PC O-14:1_20:4

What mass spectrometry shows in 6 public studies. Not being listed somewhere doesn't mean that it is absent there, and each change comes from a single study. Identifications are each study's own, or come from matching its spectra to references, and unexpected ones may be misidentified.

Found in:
- superior frontal grey matter (Homo sapiens): 1 study
- superior frontal white matter (Homo sapiens): 1 study
- superior parietal grey matter (Homo sapiens): 1 study
- superior parietal white matter (Homo sapiens): 1 study
- MIA PaCa-2 cells (Homo sapiens): 1 study
- RCC4 cells (Homo sapiens): 1 study
- dorsolateral prefrontal cortex (Homo sapiens): 1 study
- bone marrow-derived macrophages (Mus musculus): 1 study
- optic chiasm (Xenopus laevis): 1 study

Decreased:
- bone marrow-derived macrophages from mice | LPS plus IFNγ vs untreated | 1.8-fold (n=4)